## Glycine max E1 ubiquitin-activating enzyme (LOC100780392)

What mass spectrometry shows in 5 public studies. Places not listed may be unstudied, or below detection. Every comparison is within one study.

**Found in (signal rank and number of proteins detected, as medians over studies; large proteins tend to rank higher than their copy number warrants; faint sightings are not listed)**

seed	#140 of 3500 (1 study)
root	#360 of 5500 (1 study)
radicle	#400 of 3100 (1 study)
alternative protein food	#1200 of 4300 (1 study)
leaf	#1800 of 7200 (1 study)